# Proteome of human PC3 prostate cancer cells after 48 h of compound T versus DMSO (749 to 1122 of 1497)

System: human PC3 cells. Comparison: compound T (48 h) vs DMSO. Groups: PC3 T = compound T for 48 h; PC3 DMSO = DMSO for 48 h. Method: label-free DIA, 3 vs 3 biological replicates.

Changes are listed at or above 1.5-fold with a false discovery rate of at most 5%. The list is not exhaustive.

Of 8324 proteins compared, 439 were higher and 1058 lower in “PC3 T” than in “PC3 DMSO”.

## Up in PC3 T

| gene name | protein | fold change | consistent replicates |
| --- | --- | --- | --- |
| RPS6KA3 | Ribosomal protein S6 kinase alpha-3 | 1.6× | 3/3 |
| WIPF3 | WAS/WASL-interacting protein family member 3 | 1.6× | 3/3 |
| PLOD3 | Multifunctional procollagen lysine hydroxylase and glycosyltransferase LH3 | 1.6× | 3/3 |
| RAB17 | Ras-related protein Rab-17 | 1.6× | 3/3 |
| ACOT8 | Acyl-coenzyme A thioesterase 8 | 1.6× | 3/3 |
| EFL1 | Elongation factor-like GTPase 1 | 1.6× | 3/3 |
| HOXB9 | Homeobox protein Hox-B9 | 1.6× | 3/3 |
| AGPS | Alkyldihydroxyacetonephosphate synthase, peroxisomal | 1.6× | 3/3 |
| GNAI1 | Guanine nucleotide-binding protein G(i) subunit alpha-1 | 1.6× | 3/3 |
| APBB2 | Amyloid beta precursor protein binding family B member 2 | 1.6× | 3/3 |
| CMAS | N-acylneuraminate cytidylyltransferase | 1.6× | 3/3 |
| CDK5RAP3 | CDK5 regulatory subunit-associated protein 3 | 1.6× | 3/3 |
| RRAS | Ras-related protein R-Ras | 1.6× | 3/3 |
| ALDOC | Fructose-bisphosphate aldolase C | 1.6× | 3/3 |
| FAM221A | Protein FAM221A | 1.6× | 3/3 |
| RBCK1 | RanBP-type and C3HC4-type zinc finger-containing protein 1 | 1.6× | 3/3 |
| PGRMC2 | Membrane-associated progesterone receptor component 2 | 1.6× | 3/3 |
| SNX9 | Sorting nexin-9 | 1.6× | 3/3 |
| PDE2A | cGMP-dependent 3',5'-cyclic phosphodiesterase | 1.6× | 3/3 |
| SLC25A24 | Mitochondrial adenyl nucleotide antiporter SLC25A24 | 1.6× | 3/3 |
| RUSC2 | AP-4 complex accessory subunit RUSC2 | 1.6× | 3/3 |
| BTN3A3 | Butyrophilin subfamily 3 member A3 | 1.6× | 3/3 |
| DBT | Lipoamide acyltransferase component of branched-chain alpha-keto acid dehydrogenase complex, mitochondrial | 1.6× | 3/3 |
| TRPM4 | Transient receptor potential cation channel subfamily M member 4 | 1.6× | 3/3 |
| LYST | Lysosomal-trafficking regulator | 1.6× | 3/3 |
| NCOA3 | Nuclear receptor coactivator 3 | 1.6× | 3/3 |
| MMAB | Corrinoid adenosyltransferase MMAB | 1.6× | 3/3 |
| ABCC3 | ATP-binding cassette sub-family C member 3 | 1.6× | 3/3 |
| CPEB4 | Cytoplasmic polyadenylation element-binding protein 4 | 1.6× | 3/3 |
| FMNL3 | Formin-like protein 3 | 1.6× | 3/3 |
| AKAP13 | A-kinase anchor protein 13 | 1.6× | 3/3 |
| EFEMP1 | EGF-containing fibulin-like extracellular matrix protein 1 | 1.6× | 3/3 |
| PLPP6 | Polyisoprenoid diphosphate/phosphate phosphohydrolase PLPP6 | 1.6× | 3/3 |
| SEC61A2 | Protein transport protein Sec61 subunit alpha isoform 2 | 1.6× | 3/3 |
| MAFG | Transcription factor MafG | 1.6× | 3/3 |
| GFPT1 | Glutamine--fructose-6-phosphate aminotransferase [isomerizing] 1 | 1.6× | 3/3 |
| SYNE1 | Nesprin-1 | 1.6× | 3/3 |
| GANAB | Neutral alpha-glucosidase AB | 1.5× | 3/3 |
| APMAP | Adipocyte plasma membrane-associated protein | 1.5× | 3/3 |
| HSD17B12 | Very-long-chain 3-oxoacyl-CoA reductase | 1.5× | 3/3 |
| FTH1 | Ferritin heavy chain | 1.5× | 3/3 |
| PPA2 | Inorganic pyrophosphatase 2, mitochondrial | 1.5× | 3/3 |
| ZMPSTE24 | CAAX prenyl protease 1 homolog | 1.5× | 3/3 |
| HACL1 | 2-hydroxyacyl-CoA lyase 1 | 1.5× | 3/3 |
| DNAH6 | Dynein axonemal heavy chain 6 | 1.5× | 3/3 |
| CLK4 | Dual specificity protein kinase CLK4 | 1.5× | 3/3 |
| SLC38A1 | Sodium-coupled neutral amino acid symporter 1 | 1.5× | 3/3 |
| VAT1 | Synaptic vesicle membrane protein VAT-1 homolog | 1.5× | 3/3 |
| MCUR1 | Mitochondrial calcium uniporter regulator 1 | 1.5× | 3/3 |
| EXT1 | Exostosin-1 | 1.5× | 3/3 |
| MTX2 | Metaxin-2 | 1.5× | 3/3 |
| CAB39L | Calcium-binding protein 39-like | 1.5× | 3/3 |
| CIR1 | Corepressor interacting with RBPJ 1 | 1.5× | 3/3 |
| DECR1 | 2,4-dienoyl-CoA reductase [(3E)-enoyl-CoA-producing], mitochondrial | 1.5× | 3/3 |
| FAM169A | Soluble lamin-associated protein of 75 kDa | 1.5× | 3/3 |
| SYPL1 | Synaptophysin-like protein 1 | 1.5× | 3/3 |
| AKR1B10 | Aldo-keto reductase family 1 member B10 | 1.5× | 3/3 |
| ITGA1 | Integrin alpha-1 | 1.5× | 3/3 |
| LMTK2 | Serine/threonine-protein kinase LMTK2 | 1.5× | 3/3 |
| APOBEC3G | DNA dC->dU-editing enzyme APOBEC-3G | 1.5× | 3/3 |
| TRADD | Tumor necrosis factor receptor type 1-associated DEATH domain protein | 1.5× | 3/3 |
| CYB5R1 | NADH-cytochrome b5 reductase 1 | 1.5× | 3/3 |
| EHHADH | Peroxisomal bifunctional enzyme | 1.5× | 3/3 |
| LCP1 | Plastin-2 | 1.5× | 3/3 |
| LMAN2L | VIP36-like protein | 1.5× | 3/3 |
| YARS1 | Tyrosine--tRNA ligase, cytoplasmic | 1.5× | 3/3 |
| RAB23 | Ras-related protein Rab-23 | 1.5× | 3/3 |
| ULK1 | Serine/threonine-protein kinase ULK1 | 1.5× | 3/3 |
| SLC27A1 | Long-chain fatty acid transport protein 1 | 1.5× | 3/3 |
| EPRS1 | Bifunctional glutamate/proline--tRNA ligase | 1.5× | 3/3 |
| STX4 | Syntaxin-4 | 1.5× | 3/3 |
| GALNT6 | Polypeptide N-acetylgalactosaminyltransferase 6 | 1.5× | 3/3 |
| ICMT | Protein-S-isoprenylcysteine O-methyltransferase | 1.5× | 3/3 |
| SEPSECS | O-phosphoseryl-tRNA(Sec) selenium transferase | 1.5× | 3/3 |
| CAMK2D | Calcium/calmodulin-dependent protein kinase type II subunit delta | 1.5× | 3/3 |
| QNG1 | Queuosine 5'-phosphate N-glycosylase/hydrolase | 1.5× | 3/3 |
| RDH14 | Retinol dehydrogenase 14 | 1.5× | 3/3 |
| SDHAF4 | Succinate dehydrogenase assembly factor 4, mitochondrial | 1.5× | 3/3 |
| GSDME | Gasdermin-E | 1.5× | 3/3 |
| TMEM11 | Transmembrane protein 11, mitochondrial | 1.5× | 3/3 |
| TPP1 | Tripeptidyl-peptidase 1 | 1.5× | 3/3 |
| MTCH1 | Mitochondrial carrier homolog 1 | 1.5× | 3/3 |
| TYMP | Thymidine phosphorylase | 1.5× | 3/3 |
| STAT6 | Signal transducer and activator of transcription 6 | 1.5× | 3/3 |
| APP | Amyloid-beta precursor protein | 1.5× | 3/3 |
| ZFPL1 | Zinc finger protein-like 1 | 1.5× | 3/3 |
| CNNM4 | Metal transporter CNNM4 | 1.5× | 3/3 |
| SARG | Specifically androgen-regulated gene protein | 1.5× | 3/3 |
| ATP7A | Copper-transporting ATPase 1 | 1.5× | 3/3 |
| PRDX4 | Peroxiredoxin-4 | 1.5× | 3/3 |
| ERLEC1 | Endoplasmic reticulum lectin 1 | 1.5× | 3/3 |
| TMT1B | Thiol S-methyltransferase TMT1B | 1.5× | 3/3 |
| LSS | Lanosterol synthase | 1.5× | 3/3 |
| MTFP1 | Mitochondrial fission process protein 1 | 1.5× | 3/3 |

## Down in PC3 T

| gene name | name | fold change | consistent replicates |
| --- | --- | --- | --- |
| DUSP9 | Dual specificity protein phosphatase 9 | 2.3× | 2/2 |
| CDK2 | Cyclin-dependent kinase 2 | 2.3× | 3/3 |
| FBXL6 | F-box/LRR-repeat protein 6 | 2.3× | 3/3 |
| ENTPD6 | Ectonucleoside triphosphate diphosphohydrolase 6 | 2.3× | 3/3 |
| ALKBH1 | Nucleic acid dioxygenase ALKBH1 | 2.3× | 3/3 |
| RBPMS | RNA-binding protein with multiple splicing | 2.3× | 3/3 |
| P4HTM | Transmembrane prolyl 4-hydroxylase | 2.3× | 3/3 |
| MRTFA | Myocardin-related transcription factor A | 2.2× | 3/3 |
| USP48 | Ubiquitin carboxyl-terminal hydrolase 48 | 2.2× | 3/3 |
| AMD1 | S-adenosylmethionine decarboxylase proenzyme | 2.2× | 3/3 |
| RBM3 | RNA-binding protein 3 | 2.2× | 3/3 |
| GINS3 | DNA replication complex GINS protein PSF3 | 2.2× | 3/3 |
| MRPL16 | Large ribosomal subunit protein uL16m | 2.2× | 3/3 |
| PDCD2 | Programmed cell death protein 2 | 2.2× | 3/3 |
| TRUB1 | Pseudouridylate synthase TRUB1 | 2.2× | 3/3 |
| HMG20B | SWI/SNF-related matrix-associated actin-dependent regulator of chromatin subfamily E member 1-related | 2.2× | 3/3 |
| HPS3 | BLOC-2 complex member HPS3 | 2.2× | 3/3 |
| MTG1 | Mitochondrial ribosome-associated GTPase 1 | 2.2× | 3/3 |
| NKIRAS1 | NF-kappa-B inhibitor-interacting Ras-like protein 1 | 2.2× | 2/2 |
| POC1A | POC1 centriolar protein homolog A | 2.2× | 3/3 |
| TEDC1 | Tubulin epsilon and delta complex protein 1 | 2.2× | 2/2 |
| GAK | Cyclin-G-associated kinase | 2.2× | 3/3 |
| QSER1 | Glutamine and serine-rich protein 1 | 2.2× | 3/3 |
| MRPL14 | Large ribosomal subunit protein uL14m | 2.2× | 3/3 |
| DTWD1 | tRNA-uridine aminocarboxypropyltransferase 1 | 2.2× | 3/3 |
| MANEAL | Glycoprotein endo-alpha-1,2-mannosidase-like protein | 2.2× | 2/2 |
| GUSB | Beta-glucuronidase | 2.2× | 3/3 |
| MKI67 | Proliferation marker protein Ki-67 | 2.2× | 3/3 |
| IER2 | Immediate early response gene 2 protein | 2.2× | 3/3 |
| HPS6 | BLOC-2 complex member HPS6 | 2.2× | 3/3 |
| ERCC6L | DNA excision repair protein ERCC-6-like | 2.2× | 3/3 |
| MPV17L2 | Mpv17-like protein 2 | 2.2× | 3/3 |
| MBIP | MAP3K12-binding inhibitory protein 1 | 2.2× | 3/3 |
| SLC1A3 | Excitatory amino acid transporter 1 | 2.2× | 3/3 |
| F2R | Proteinase-activated receptor 1 | 2.2× | 3/3 |
| TOPBP1 | DNA topoisomerase 2-binding protein 1 | 2.2× | 3/3 |
| CKB | Creatine kinase B-type | 2.2× | 3/3 |
| DVL1 | Segment polarity protein dishevelled homolog DVL-1 | 2.2× | 3/3 |
| TAF12 | Transcription initiation factor TFIID subunit 12 | 2.2× | 3/3 |
| CDC34 | Ubiquitin-conjugating enzyme E2 R1 | 2.2× | 3/3 |
| ADGRG6 | Adhesion G-protein coupled receptor G6 | 2.2× | 3/3 |
| SPC25 | Kinetochore protein Spc25 | 2.2× | 3/3 |
| PMM1 | Phosphomannomutase 1 | 2.2× | 3/3 |
| NUDT1 | Oxidized purine nucleoside triphosphate hydrolase | 2.2× | 3/3 |
| LMF2 | Lipase maturation factor 2 | 2.2× | 3/3 |
| APBB1 | Amyloid beta precursor protein binding family B member 1 | 2.2× | 3/3 |
| TCEAL1 | Transcription elongation factor A protein-like 1 | 2.2× | 3/3 |
| MTCL1 | Microtubule cross-linking factor 1 | 2.2× | 3/3 |
| HLA-DQB1 | HLA class II histocompatibility antigen, DQ beta 1 chain | 2.2× | 2/2 |
| PAIP2 | Polyadenylate-binding protein-interacting protein 2 | 2.2× | 2/2 |
| MAD2L1 | Mitotic spindle assembly checkpoint protein MAD2A | 2.2× | 3/3 |
| CLU | Clusterin | 2.1× | 3/3 |
| TRAPPC6A | Trafficking protein particle complex subunit 6A | 2.1× | 2/2 |
| SUFU | Suppressor of fused homolog | 2.1× | 3/3 |
| EAPP | E2F-associated phosphoprotein | 2.1× | 3/3 |
| MTERF3 | Transcription termination factor 3, mitochondrial | 2.1× | 3/3 |
| ELL2 | RNA polymerase II elongation factor ELL2 | 2.1× | 2/2 |
| LY75 | Lymphocyte antigen 75 | 2.1× | 2/2 |
| MEX3C | RNA-binding E3 ubiquitin-protein ligase MEX3C | 2.1× | 2/2 |
| KIF23 | Kinesin-like protein KIF23 | 2.1× | 3/3 |
| NRGN | Neurogranin | 2.1× | 3/3 |
| CIZ1 | Cip1-interacting zinc finger protein | 2.1× | 3/3 |
| BTBD2 | BTB/POZ domain-containing protein 2 | 2.1× | 3/3 |
| KCTD1 | Potassium channel tetramerization domain containing 1 | 2.1× | 3/3 |
| STAT2 | Signal transducer and activator of transcription 2 | 2.1× | 3/3 |
| RBBP8 | DNA endonuclease RBBP8 | 2.1× | 2/2 |
| GINS2 | DNA replication complex GINS protein PSF2 | 2.1× | 3/3 |
| PCNA | Proliferating cell nuclear antigen | 2.1× | 3/3 |
| NUFIP1 | FMR1-interacting protein NUFIP1 | 2.1× | 3/3 |
| ITGBL1 | Integrin beta-like protein 1 | 2.1× | 3/3 |
| SFMBT1 | Scm-like with four MBT domains protein 1 | 2.1× | 3/3 |
| FLVCR1 | Choline/ethanolamine transporter FLVCR1 | 2.1× | 2/2 |
| DHX32 | Putative pre-mRNA-splicing factor ATP-dependent RNA helicase DHX32 | 2.1× | 3/3 |
| FNIP1 | Folliculin-interacting protein 1 | 2.1× | 2/2 |
| MRPL37 | Large ribosomal subunit protein mL37 | 2.1× | 3/3 |
| KCTD5 | BTB/POZ domain-containing protein KCTD5 | 2.1× | 3/3 |
| ANAPC13 | Anaphase-promoting complex subunit 13 | 2.1× | 2/2 |
| ARSK | Arylsulfatase K | 2.1× | 3/3 |
| ZNF106 | Zinc finger protein 106 | 2.1× | 3/3 |
| CDC25C | M-phase inducer phosphatase 3 | 2.1× | 2/2 |
| GLI3 | Transcriptional activator GLI3 | 2.1× | 3/3 |
| WNT7A | Protein Wnt-7a | 2.1× | 3/3 |
| HGFAC | Hepatocyte growth factor activator serine protease | 2.1× | 2/2 |
| POMK | Protein O-mannose kinase | 2.1× | 3/3 |
| LCMT2 | tRNA wybutosine-synthesizing protein 4 | 2.1× | 3/3 |
| ATF7IP | Activating transcription factor 7-interacting protein 1 | 2.1× | 3/3 |
| NAA40 | N-alpha-acetyltransferase 40 | 2.1× | 3/3 |
| ZNF440 | Zinc finger protein 440 | 2.1× | 2/2 |
| UBR3 | E3 ubiquitin-protein ligase UBR3 | 2.1× | 3/3 |
| URM1 | Ubiquitin-related modifier 1 | 2.1× | 3/3 |
| LRRC38 | Leucine-rich repeat-containing protein 38 | 2.1× | 3/3 |
| TTC21B | Tetratricopeptide repeat protein 21B | 2.1× | 3/3 |
| CEP76 | Centrosomal protein of 76 kDa | 2.1× | 3/3 |
| NCAPD2 | Condensin complex subunit 1 | 2.1× | 3/3 |
| ASH1L | Histone-lysine N-methyltransferase ASH1L | 2.1× | 3/3 |
| YEATS2 | YEATS domain-containing protein 2 | 2.1× | 3/3 |
| HAT1 | Histone acetyltransferase type B catalytic subunit | 2.1× | 3/3 |
| MORF4L1 | Mortality factor 4-like protein 1 | 2.1× | 3/3 |
| EPM2AIP1 | EPM2A-interacting protein 1 | 2.1× | 3/3 |
| RPUSD4 | Pseudouridylate synthase RPUSD4, mitochondrial | 2.1× | 3/3 |
| ATRIP | ATR-interacting protein | 2.1× | 3/3 |
| GSTM4 | Glutathione S-transferase Mu 4 | 2.1× | 3/3 |
| NACC1 | Nucleus accumbens-associated protein 1 | 2.1× | 3/3 |
| ZNF654 | Zinc finger protein 654 | 2.1× | 3/3 |
| GATC | Glutamyl-tRNA(Gln) amidotransferase subunit C, mitochondrial | 2.1× | 3/3 |
| HROB | Homologous recombination OB-fold protein | 2.1× | 2/2 |
| MASTL | Serine/threonine-protein kinase greatwall | 2.1× | 3/3 |
| TEP1 | Telomerase protein component 1 | 2.1× | 2/2 |
| CHKA | Choline kinase alpha | 2.1× | 3/3 |
| ITGB8 | Integrin beta-8 | 2.1× | 3/3 |
| PREPL | Prolyl endopeptidase-like | 2.1× | 3/3 |
| RIF1 | Telomere-associated protein RIF1 | 2.1× | 3/3 |
| GON4L | GON-4-like protein | 2.1× | 3/3 |
| KIF11 | Kinesin-like protein KIF11 | 2.1× | 3/3 |
| ADGRF1 | Adhesion G-protein coupled receptor F1 | 2× | 3/3 |
| EPHA5 | Ephrin type-A receptor 5 | 2× | 3/3 |
| SENP6 | Sentrin-specific protease 6 | 2× | 3/3 |
| SNAPC2 | snRNA-activating protein complex subunit 2 | 2× | 3/3 |
| IRF7 | Interferon regulatory factor 7 | 2× | 3/3 |
| MEA1 | Male-enhanced antigen 1 | 2× | 3/3 |
| DYNC2I2 | Cytoplasmic dynein 2 intermediate chain 2 | 2× | 3/3 |
| STK17A | Serine/threonine-protein kinase 17A | 2× | 3/3 |
| TBX3 | T-box transcription factor TBX3 | 2× | 3/3 |
| RAVER2 | Ribonucleoprotein PTB-binding 2 | 2× | 3/3 |
| MACIR | Macrophage immunometabolism regulator | 2× | 3/3 |
| ARL4A | ADP-ribosylation factor-like protein 4A | 2× | 2/2 |
| GINS1 | DNA replication complex GINS protein PSF1 | 2× | 3/3 |
| WDR35 | WD repeat-containing protein 35 | 2× | 3/3 |
| MMS22L | Protein MMS22-like | 2× | 3/3 |
| PIAS1 | E3 SUMO-protein ligase PIAS1 | 2× | 3/3 |
| FAM83D | Protein FAM83D | 2× | 3/3 |
| ARHGAP29 | Rho GTPase-activating protein 29 | 2× | 3/3 |
| ZC3H7A | Zinc finger CCCH domain-containing protein 7A | 2× | 3/3 |
| SCOC | Short coiled-coil protein | 2× | 3/3 |
| OFD1 | Centriole and centriolar satellite protein OFD1 | 2× | 2/2 |
| CPTP | Ceramide-1-phosphate transfer protein | 2× | 3/3 |
| POLA1 | DNA polymerase alpha catalytic subunit | 2× | 3/3 |
| ESPN | Espin | 2× | 3/3 |
| MND1 | Meiotic nuclear division protein 1 homolog | 2× | 3/3 |
| FBXL3 | F-box/LRR-repeat protein 3 | 2× | 3/3 |
| RECQL4 | ATP-dependent DNA helicase Q4 | 2× | 3/3 |
| CENPE | Centromere-associated protein E | 2× | 3/3 |
| THAP11 | THAP domain-containing protein 11 | 2× | 3/3 |
| KIF15 | Kinesin-like protein KIF15 | 2× | 3/3 |
| STOML1 | Stomatin-like protein 1 | 2× | 3/3 |
| PPT2 | Lysosomal thioesterase PPT2 | 2× | 3/3 |
| TOP3A | DNA topoisomerase 3-alpha | 2× | 3/3 |
| CHFR | E3 ubiquitin-protein ligase CHFR | 2× | 2/2 |
| ADAM22 | Disintegrin and metalloproteinase domain-containing protein 22 | 2× | 3/3 |
| SINHCAF | SIN3-HDAC complex-associated factor | 2× | 3/3 |
| CDPF1 | Cysteine-rich DPF motif domain-containing protein 1 | 2× | 3/3 |
| LRP6 | Low-density lipoprotein receptor-related protein 6 | 2× | 3/3 |
| BAZ1A | Bromodomain adjacent to zinc finger domain protein 1A | 2× | 3/3 |
| POLD1 | DNA polymerase delta catalytic subunit | 2× | 3/3 |
| NADK | NAD kinase | 2× | 3/3 |
| ETS2 | Protein C-ets-2 | 2× | 3/3 |
| TRIM14 | Tripartite motif-containing protein 14 | 2× | 3/3 |
| ARMC7 | Armadillo repeat-containing protein 7 | 2× | 3/3 |
| ZNF430 | Zinc finger protein 430 | 2× | 3/3 |
| TFDP1 | Transcription factor Dp-1 | 2× | 3/3 |
| PROCR | Endothelial protein C receptor | 2× | 3/3 |
| MOCS2 | Molybdopterin synthase catalytic subunit | 2× | 3/3 |
| CCDC85B | Coiled-coil domain-containing protein 85B | 2× | 3/3 |
| NOPCHAP1 | NOP protein chaperone 1 | 2× | 3/3 |
| DMAC2 | Distal membrane-arm assembly complex protein 2 | 2× | 3/3 |
| GTF3C3 | General transcription factor 3C polypeptide 3 | 2× | 3/3 |
| TXNDC9 | Thioredoxin domain-containing protein 9 | 2× | 3/3 |
| TNIP1 | TNFAIP3-interacting protein 1 | 2× | 3/3 |
| HECTD1 | E3 ubiquitin-protein ligase HECTD1 | 1.9× | 3/3 |
| ELAC2 | Zinc phosphodiesterase ELAC protein 2 | 1.9× | 3/3 |
| MRPL42 | Large ribosomal subunit protein mL42 | 1.9× | 3/3 |
| UBE2A | Ubiquitin-conjugating enzyme E2 A | 1.9× | 3/3 |
| ZHX3 | Zinc fingers and homeoboxes protein 3 | 1.9× | 3/3 |
| GFM2 | Ribosome-releasing factor 2, mitochondrial | 1.9× | 3/3 |
| KLHL5 | Kelch-like protein 5 | 1.9× | 3/3 |
| MRPL3 | Large ribosomal subunit protein uL3m | 1.9× | 3/3 |
| ADCY3 | Adenylate cyclase type 3 | 1.9× | 3/3 |
| CFAP97 | Cilia- and flagella-associated protein 97 | 1.9× | 3/3 |
| JAK1 | Tyrosine-protein kinase JAK1 | 1.9× | 3/3 |
| BAG3 | BAG family molecular chaperone regulator 3 | 1.9× | 3/3 |
| GLT8D1 | Glycosyltransferase 8 domain-containing protein 1 | 1.9× | 3/3 |
| MYRF | Myelin regulatory factor | 1.9× | 2/2 |
| PTPRS | Receptor-type tyrosine-protein phosphatase S | 1.9× | 3/3 |
| PDXDC1 | Pyridoxal-dependent decarboxylase domain-containing protein 1 | 1.9× | 3/3 |
| DSCC1 | Sister chromatid cohesion protein DCC1 | 1.9× | 3/3 |
| TRIM41 | E3 ubiquitin-protein ligase TRIM41 | 1.9× | 2/2 |
| PI3 | Elafin | 1.9× | 3/3 |
| APBA2 | Amyloid-beta A4 precursor protein-binding family A member 2 | 1.9× | 3/3 |
| NSD2 | Histone-lysine N-methyltransferase NSD2 | 1.9× | 3/3 |
| SSX2IP | Afadin- and alpha-actinin-binding protein | 1.9× | 3/3 |
| TRMT112 | Multifunctional methyltransferase subunit TRM112-like protein | 1.9× | 3/3 |
| TRMT13 | tRNA:m(4)X modification enzyme TRM13 homolog | 1.9× | 3/3 |
| GPAM | Glycerol-3-phosphate acyltransferase 1, mitochondrial | 1.9× | 3/3 |
| EAF1 | ELL-associated factor 1 | 1.9× | 3/3 |
| MORF4L2 | Mortality factor 4-like protein 2 | 1.9× | 3/3 |
| ZFHX4 | Zinc finger homeobox protein 4 | 1.9× | 3/3 |
| PPM1D | Protein phosphatase 1D | 1.9× | 3/3 |
| DNAJA1 | DnaJ homolog subfamily A member 1 | 1.9× | 3/3 |
| LYSMD2 | LysM and putative peptidoglycan-binding domain-containing protein 2 | 1.9× | 3/3 |
| ANAPC16 | Anaphase-promoting complex subunit 16 | 1.9× | 3/3 |
| HASPIN | Serine/threonine-protein kinase haspin | 1.9× | 3/3 |
| KDM4D | Lysine-specific demethylase 4D | 1.9× | 2/2 |
| PFKFB3 | 6-phosphofructo-2-kinase/fructose-2,6-bisphosphatase 3 | 1.9× | 3/3 |
| PRIM1 | DNA primase small subunit | 1.9× | 3/3 |
| CHD8 | Chromodomain-helicase-DNA-binding protein 8 | 1.9× | 3/3 |
| UBE2B | Ubiquitin-conjugating enzyme E2 B | 1.9× | 3/3 |
| MRPL28 | Large ribosomal subunit protein bL28m | 1.9× | 3/3 |
| DHX34 | Probable ATP-dependent RNA helicase DHX34 | 1.9× | 3/3 |
| B9D1 | B9 domain-containing protein 1 | 1.9× | 3/3 |
| KCTD10 | BTB/POZ domain-containing adapter for CUL3-mediated RhoA degradation protein 3 | 1.9× | 3/3 |
| ADAM15 | Disintegrin and metalloproteinase domain-containing protein 15 | 1.9× | 3/3 |
| ARF5 | ADP-ribosylation factor 5 | 1.9× | 3/3 |
| WDR5B | WD repeat-containing protein 5B | 1.9× | 3/3 |
| TRIM37 | E3 ubiquitin-protein ligase TRIM37 | 1.9× | 3/3 |
| PIDD1 | p53-induced death domain-containing protein 1 | 1.9× | 2/2 |
| ONECUT3 | One cut domain family member 3 | 1.9× | 3/3 |
| NDUFA2 | NADH dehydrogenase [ubiquinone] 1 alpha subcomplex subunit 2 | 1.9× | 3/3 |
| FBXW11 | F-box/WD repeat-containing protein 11 | 1.9× | 3/3 |
| TELO2 | Telomere length regulation protein TEL2 homolog | 1.9× | 3/3 |
| BAHD1 | Bromo adjacent homology domain-containing 1 protein | 1.9× | 3/3 |
| GTF3C1 | General transcription factor 3C polypeptide 1 | 1.9× | 3/3 |
| SPHK1 | Sphingosine kinase 1 | 1.9× | 3/3 |
| CSPP1 | Centrosome and spindle pole-associated protein 1 | 1.9× | 3/3 |
| ZNF639 | Zinc finger protein 639 | 1.9× | 3/3 |
| USP13 | Ubiquitin carboxyl-terminal hydrolase 13 | 1.9× | 3/3 |
| BAZ2A | Bromodomain adjacent to zinc finger domain protein 2A | 1.9× | 3/3 |
| POLR2C | DNA-directed RNA polymerase II subunit RPB3 | 1.9× | 3/3 |
| MAGED4 | Melanoma-associated antigen D4 | 1.9× | 3/3 |
| ZFHX3 | Zinc finger homeobox protein 3 | 1.8× | 3/3 |
| HSF1 | Heat shock factor protein 1 | 1.8× | 3/3 |
| POLR2J/POLR2J3 | DNA-directed RNA polymerase II subunit RPB11-a | 1.8× | 3/3 |
| CDK5RAP2 | CDK5 regulatory subunit-associated protein 2 | 1.8× | 3/3 |
| TNS1 | Tensin-1 | 1.8× | 3/3 |
| PRIM2 | DNA primase large subunit | 1.8× | 3/3 |
| WDHD1 | WD repeat and HMG-box DNA-binding protein 1 | 1.8× | 3/3 |
| GOPC | Golgi-associated PDZ and coiled-coil motif-containing protein | 1.8× | 3/3 |
| SMC4 | Structural maintenance of chromosomes protein 4 | 1.8× | 3/3 |
| CMIP | C-Maf-inducing protein | 1.8× | 3/3 |
| MSMO1 | Methylsterol monooxygenase 1 | 1.8× | 3/3 |
| SASS6 | Spindle assembly abnormal protein 6 homolog | 1.8× | 3/3 |
| HDHD5 | Haloacid dehalogenase-like hydrolase domain-containing 5 | 1.8× | 3/3 |
| BDP1 | Transcription factor TFIIIB component B'' homolog | 1.8× | 2/2 |
| PRKAR1B | cAMP-dependent protein kinase type I-beta regulatory subunit | 1.8× | 3/3 |
| RXRB | Retinoic acid receptor RXR-beta | 1.8× | 3/3 |
| MIGA2 | Mitoguardin 2 | 1.8× | 3/3 |
| UVSSA | UV-stimulated scaffold protein A | 1.8× | 2/2 |
| ANGEL1 | Protein angel homolog 1 | 1.8× | 3/3 |
| DHRS2 | Dehydrogenase/reductase SDR family member 2, mitochondrial | 1.8× | 3/3 |
| PLD3 | 5'-3' exonuclease PLD3 | 1.8× | 3/3 |
| CTSV | Cathepsin L2 | 1.8× | 2/2 |
| PRRC2B | Protein PRRC2B | 1.8× | 3/3 |
| PMS1 | PMS1 protein homolog 1 | 1.8× | 3/3 |
| TRERF1 | Transcriptional-regulating factor 1 | 1.8× | 3/3 |
| AP5B1 | AP-5 complex subunit beta-1 | 1.8× | 3/3 |
| EIF1 | Eukaryotic translation initiation factor 1 | 1.8× | 3/3 |
| CAPRIN1 | Caprin-1 | 1.8× | 3/3 |
| NAF1 | H/ACA ribonucleoprotein complex non-core subunit NAF1 | 1.8× | 3/3 |
| KDM2A | Lysine-specific demethylase 2A | 1.8× | 3/3 |
| ZER1 | Protein zer-1 homolog | 1.8× | 3/3 |
| AKT1S1 | Proline-rich AKT1 substrate 1 | 1.8× | 3/3 |
| P3H2 | Prolyl 3-hydroxylase 2 | 1.8× | 3/3 |
| FAR1 | Fatty acyl-CoA reductase 1 | 1.8× | 3/3 |
| CDC27 | Cell division cycle protein 27 homolog | 1.8× | 3/3 |
| MSMP | Prostate-associated microseminoprotein | 1.8× | 3/3 |
| OXA1L | Mitochondrial inner membrane protein OXA1L | 1.8× | 3/3 |
| PLXNA3 | Plexin-A3 | 1.8× | 2/2 |
| POLR3G | DNA-directed RNA polymerase III subunit RPC7 | 1.8× | 3/3 |
| PAX9 | Paired box protein Pax-9 | 1.8× | 3/3 |
| SNTA1 | Alpha-1-syntrophin | 1.8× | 3/3 |
| GGA2 | ADP-ribosylation factor-binding protein GGA2 | 1.8× | 3/3 |
| SNUPN | Snurportin-1 | 1.8× | 2/2 |
| IFIT2 | Interferon-induced protein with tetratricopeptide repeats 2 | 1.8× | 3/3 |
| IFT22 | Intraflagellar transport protein 22 homolog | 1.8× | 3/3 |
| MAT2A | S-adenosylmethionine synthase isoform type-2 | 1.8× | 3/3 |
| NLGN2 | Neuroligin-2 | 1.8× | 2/2 |
| POLE3 | DNA polymerase epsilon subunit 3 | 1.8× | 3/3 |
| TENT5A | Terminal nucleotidyltransferase 5A | 1.8× | 3/3 |
| GRHL2 | Grainyhead-like protein 2 homolog | 1.8× | 3/3 |
| KXD1 | KxDL motif-containing protein 1 | 1.8× | 3/3 |
| CADPS2 | Calcium-dependent secretion activator 2 | 1.8× | 3/3 |